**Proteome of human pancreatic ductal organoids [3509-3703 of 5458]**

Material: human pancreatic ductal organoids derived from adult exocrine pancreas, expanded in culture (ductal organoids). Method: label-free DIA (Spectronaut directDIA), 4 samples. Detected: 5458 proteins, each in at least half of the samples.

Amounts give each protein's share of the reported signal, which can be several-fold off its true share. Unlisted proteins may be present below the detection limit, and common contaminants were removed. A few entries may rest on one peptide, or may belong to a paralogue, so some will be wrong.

Gene,Name,Share (ppm),Detected in
EDEM3,ER degradation-enhancing alpha-mannosidase-like protein 3,31,4/4
ATP6V0C,V-type proton ATPase 16 kDa proteolipid subunit c,31,4/4
DPH5,Diphthine methyl ester synthase,31,4/4
SPAG7,Sperm-associated antigen 7,31,4/4
SORT1,Sortilin,31,4/4
GLT8D1,Glycosyltransferase 8 domain-containing protein 1,31,4/4
PRPF38A,Pre-mRNA-splicing factor 38A,31,4/4
BLOC1S3,Biogenesis of lysosome-related organelles complex 1 subunit 3,31,4/4
ACP6,Lysophosphatidic acid phosphatase type 6,31,4/4
GATAD2A,Transcriptional repressor p66-alpha,31,4/4
ALG12,"Dol-P-Man:Man(7)GlcNAc(2)-PP-Dol alpha-1,6-mannosyltransferase",31,4/4
CTU2,Cytoplasmic tRNA 2-thiolation protein 2,31,4/4
UBXN7,UBX domain-containing protein 7,31,4/4
PLBD2,Putative phospholipase B-like 2,31,4/4
TRIP10,Cdc42-interacting protein 4,31,4/4
ABCC4,ATP-binding cassette sub-family C member 4,31,4/4
AP3S2,AP-3 complex subunit sigma-2,31,4/4
FAM114A2,Protein FAM114A2,31,4/4
POP4,Ribonuclease P protein subunit p29,31,4/4
GKN2,Gastrokine-2,31,4/4
ERGIC2,Endoplasmic reticulum-Golgi intermediate compartment protein 2,31,4/4
AKT1S1,Proline-rich AKT1 substrate 1,31,4/4
PPP1R12A,Protein phosphatase 1 regulatory subunit 12A,31,4/4
CIAO2A,Cytosolic iron-sulfur assembly component 2A,31,4/4
KIF2C,Kinesin-like protein KIF2C,31,4/4
GUCY1B1,Guanylate cyclase soluble subunit beta-1,31,4/4
FIP1L1,Pre-mRNA 3'-end-processing factor FIP1,31,4/4
INF2,Inverted formin-2,31,4/4
PES1,Pescadillo homolog,31,4/4
EXOC3,Exocyst complex component 3,31,4/4
PPP2CB,Serine/threonine-protein phosphatase 2A catalytic subunit beta isoform,31,4/4
CLNS1A,Methylosome subunit pICln,31,4/4
SQLE,Squalene monooxygenase,31,4/4
RHOC,Rho-related GTP-binding protein RhoC,31,4/4
PROCR,Endothelial protein C receptor,30,4/4
FADD,FAS-associated death domain protein,30,4/4
VTI1B,Vesicle transport through interaction with t-SNAREs homolog 1B,30,4/4
RAD21,Double-strand-break repair protein rad21 homolog,30,4/4
AFG2A,ATPase family gene 2 protein homolog A,30,4/4
NOC4L,Nucleolar complex protein 4 homolog,30,4/4
NOL7,U3 small nucleolar RNA-associated protein NOL7,30,4/4
BABAM2,BRISC and BRCA1-A complex member 2,30,4/4
PEX5,Peroxisomal targeting signal 1 receptor,30,4/4
D2HGDH,"D-2-hydroxyglutarate dehydrogenase, mitochondrial",30,4/4
TECPR1,Tectonin beta-propeller repeat-containing protein 1,30,4/4
BAZ2A,Bromodomain adjacent to zinc finger domain protein 2A,30,4/4
EOGT,EGF domain-specific O-linked N-acetylglucosamine transferase,30,4/4
RFC5,Replication factor C subunit 5,30,4/4
MRM1,"rRNA methyltransferase 1, mitochondrial",30,4/4
HSPA13,Heat shock 70 kDa protein 13,30,4/4
DHX38,Pre-mRNA-splicing factor ATP-dependent RNA helicase PRP16,30,4/4
MRPL48,Large ribosomal subunit protein mL48,30,4/4
IRAK4,Interleukin-1 receptor-associated kinase 4,30,4/4
MYO1A,Unconventional myosin-Ia,30,4/4
ITSN2,Intersectin-2,30,4/4
PDF,"Peptide deformylase, mitochondrial",30,4/4
POLR2D,DNA-directed RNA polymerase II subunit RPB4,30,4/4
RRP8,Ribosomal RNA-processing protein 8,30,4/4
SCLY,Selenocysteine lyase,30,4/4
MGME1,Mitochondrial genome maintenance exonuclease 1,30,4/4
RCN3,Reticulocalbin-3,30,4/4
FXN,"Frataxin, mitochondrial",30,4/4
COMMD7,COMM domain-containing protein 7,30,4/4
MANBA,Beta-mannosidase,30,4/4
DDX24,ATP-dependent RNA helicase DDX24,30,4/4
SDCBP,Syntenin-1,30,4/4
SUMF1,Formylglycine-generating enzyme,30,4/4
SPNS1,Protein spinster homolog 1,30,4/4
ATPAF2,ATP synthase mitochondrial F1 complex assembly factor 2,30,4/4
LSG1,Large subunit GTPase 1 homolog,30,4/4
PKN1,Serine/threonine-protein kinase N1,30,4/4
DMAP1,DNA methyltransferase 1-associated protein 1,30,4/4
TTC19,"Tetratricopeptide repeat protein 19, mitochondrial",30,4/4
COQ3,"Ubiquinone biosynthesis O-methyltransferase, mitochondrial",30,4/4
PTRH1,Peptidyl-tRNA hydrolase,30,4/4
RAB23,Ras-related protein Rab-23,30,4/4
ALG9,"Alpha-1,2-mannosyltransferase ALG9",30,4/4
GDA,Guanine deaminase,30,4/4
LMF2,Lipase maturation factor 2,30,4/4
TIGAR,"Fructose-2,6-bisphosphatase TIGAR",30,4/4
SLC12A8,Solute carrier family 12 member 8,30,3/4
SSU72,RNA polymerase II subunit A C-terminal domain phosphatase SSU72,30,4/4
LEMD2,LEM domain-containing protein 2,30,4/4
MKI67,Proliferation marker protein Ki-67,30,4/4
TFB2M,"Dimethyladenosine transferase 2, mitochondrial",30,4/4
CNBP,CCHC-type zinc finger nucleic acid binding protein,30,4/4
TRAM1,Translocating chain-associated membrane protein 1,30,4/4
SORBS1,Sorbin and SH3 domain-containing protein 1,30,4/4
DGAT1,Diacylglycerol O-acyltransferase 1,30,4/4
TCIRG1,V-type proton ATPase 116 kDa subunit a 3,30,4/4
MGAT4B,"Alpha-1,3-mannosyl-glycoprotein 4-beta-N-acetylglucosaminyltransferase B",30,4/4
NEK7,Serine/threonine-protein kinase Nek7,30,4/4
LGALS8,Galectin-8,30,4/4
LRRC8A,Volume-regulated anion channel subunit LRRC8A,30,4/4
UBAC2,Ubiquitin-associated domain-containing protein 2,30,4/4
KPNA1,Importin subunit alpha-5,30,4/4
TMEM106B,Transmembrane protein 106B,30,4/4
OAS3,2'-5'-oligoadenylate synthase 3,30,4/4
MED15,Mediator of RNA polymerase II transcription subunit 15,30,4/4
WASHC4,WASH complex subunit 4,30,4/4
EPDR1,Mammalian ependymin-related protein 1,30,4/4
NIPSNAP3A,Protein NipSnap homolog 3A,30,4/4
CWF19L1,CWF19-like protein 1,30,4/4
WDR55,WD repeat-containing protein 55,29,4/4
WDR5,WD repeat-containing protein 5,29,4/4
NUDCD3,NudC domain-containing protein 3,29,4/4
ISY1,Pre-mRNA-splicing factor ISY1 homolog,29,4/4
AGFG2,Arf-GAP domain and FG repeat-containing protein 2,29,4/4
COMMD2,COMM domain-containing protein 2,29,4/4
PTPN1,Tyrosine-protein phosphatase non-receptor type 1,29,4/4
RPAP3,RNA polymerase II-associated protein 3,29,4/4
BCS1L,Mitochondrial chaperone BCS1,29,4/4
EMG1,Ribosomal RNA small subunit methyltransferase NEP1,29,4/4
CA13,Carbonic anhydrase 13,29,3/4
SEL1L3,Protein sel-1 homolog 3,29,4/4
BCAR1,Breast cancer anti-estrogen resistance protein 1,29,4/4
EMC8,ER membrane protein complex subunit 8,29,4/4
ARHGEF12,Rho guanine nucleotide exchange factor 12,29,4/4
CHCHD6,MICOS complex subunit MIC25,29,4/4
ICA1,Islet cell autoantigen 1,29,4/4
AFMID,Kynurenine formamidase,29,4/4
SLC25A29,Mitochondrial basic amino acids transporter,29,4/4
DDX47,Probable ATP-dependent RNA helicase DDX47,29,4/4
SORBS2,Sorbin and SH3 domain-containing protein 2,29,4/4
WDR11,WD repeat-containing protein 11,29,4/4
PPP1R9B,Neurabin-2,29,4/4
ARL6IP4,ADP-ribosylation factor-like protein 6-interacting protein 4,29,4/4
CDKN2AIP,CDKN2A-interacting protein,29,4/4
EIF2D,Eukaryotic translation initiation factor 2D,29,4/4
MLF2,Myeloid leukemia factor 2,29,4/4
SMAP,Small acidic protein,29,4/4
RPP30,Ribonuclease P protein subunit p30,29,4/4
COMMD10,COMM domain-containing protein 10,29,4/4
MOSPD2,Motile sperm domain-containing protein 2,29,4/4
LARP4B,La-related protein 4B,29,4/4
GLTP,Glycolipid transfer protein,29,4/4
FN3KRP,Ketosamine-3-kinase,29,4/4
ABHD17C,Alpha/beta hydrolase domain-containing protein 17C,29,4/4
UQCRH,"Cytochrome b-c1 complex subunit 6, mitochondrial",29,4/4
GGA3,ADP-ribosylation factor-binding protein GGA3,29,4/4
CLDN1,Claudin-1,29,4/4
GABARAP,Gamma-aminobutyric acid receptor-associated protein,29,4/4
TOR1AIP2,Torsin-1A-interacting protein 2,29,4/4
C19orf25,UPF0449 protein C19orf25,29,4/4
POFUT2,GDP-fucose protein O-fucosyltransferase 2,29,4/4
SUN2,SUN domain-containing protein 2,29,4/4
RIOX2,Ribosomal oxygenase 2,29,4/4
PWP1,Periodic tryptophan protein 1 homolog,29,4/4
ENPP4,Bis(5'-adenosyl)-triphosphatase ENPP4,29,4/4
ST14,Suppressor of tumorigenicity 14 protein,29,4/4
FNBP1L,Formin-binding protein 1-like,29,4/4
SFT2D2,Vesicle transport protein SFT2B,29,4/4
GJB1,Gap junction beta-1 protein,29,4/4
NEBL,Nebulette,29,4/4
C18orf32,UPF0729 protein C18orf32,29,4/4
TANC1,Protein TANC1,29,4/4
RBMXL2,"RNA-binding motif protein, X-linked-like-2",29,4/4
MT-ND5,NADH-ubiquinone oxidoreductase chain 5,29,4/4
PSMG2,Proteasome assembly chaperone 2,29,4/4
GPR108,Protein GPR108,29,4/4
CHAMP1,Chromosome alignment-maintaining phosphoprotein 1,29,4/4
DCP1A,mRNA-decapping enzyme 1A,29,4/4
GNPDA1,Glucosamine-6-phosphate deaminase 1,29,4/4
NUDT16L1,Tudor-interacting repair regulator protein,29,4/4
FAM177A1,Protein FAM177A1,29,4/4
ELOA,Elongin-A,29,4/4
PIGR,Polymeric immunoglobulin receptor,28,4/4
SMAGP,Small cell adhesion glycoprotein,28,4/4
PRIM1,DNA primase small subunit,28,3/4
MTPAP,"Poly(A) RNA polymerase, mitochondrial",28,4/4
MICAL1,[F-actin]-monooxygenase MICAL1,28,4/4
RBBP9,Serine hydrolase RBBP9,28,4/4
IDUA,Alpha-L-iduronidase,28,3/4
EXOSC6,Exosome complex component MTR3,28,4/4
PCDH1,Protocadherin-1,28,4/4
STRIP1,Striatin-interacting protein 1,28,4/4
ALAD,Delta-aminolevulinic acid dehydratase,28,4/4
LARP7,La-related protein 7,28,4/4
AUH,"Methylglutaconyl-CoA hydratase, mitochondrial",28,4/4
SRSF5,Serine/arginine-rich splicing factor 5,28,4/4
EIPR1,EARP and GARP complex-interacting protein 1,28,4/4
SLC35A1,CMP-sialic acid transporter,28,4/4
DMGDH,"Dimethylglycine dehydrogenase, mitochondrial",28,4/4
BCL10,B-cell lymphoma/leukemia 10,28,4/4
KHNYN,Protein KHNYN,28,4/4
ERBIN,Erbin,28,4/4
CEP131,Centrosomal protein of 131 kDa,28,4/4
KIF21A,Kinesin-like protein KIF21A,28,4/4
MT-ND3,NADH-ubiquinone oxidoreductase chain 3,28,4/4
WDR44,WD repeat-containing protein 44,28,4/4
THUMPD3,tRNA (guanine(6)-N(2))-methyltransferase THUMP3,28,4/4
ELP3,Elongator complex protein 3,28,4/4
MAK16,Protein MAK16 homolog,28,4/4
UCK2,Uridine-cytidine kinase 2,28,4/4
AARSD1,Alanyl-tRNA editing protein Aarsd1,28,4/4